# CTHT_0008870 Reverse transcriptase domain-containing protein, Chaetomium thermophilum

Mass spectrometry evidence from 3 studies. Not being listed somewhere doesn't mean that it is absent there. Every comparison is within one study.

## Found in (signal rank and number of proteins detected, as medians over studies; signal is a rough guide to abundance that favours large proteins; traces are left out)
• mycelium [#740 of 3700 (1 study)]
• cultured cells [#1100 of 5000 (1 study)]

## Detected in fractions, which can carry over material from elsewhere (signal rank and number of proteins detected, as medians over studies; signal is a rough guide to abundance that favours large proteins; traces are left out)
• cultured cells, high-molecular-weight SEC fractions [#320 of 3000 (1 study)]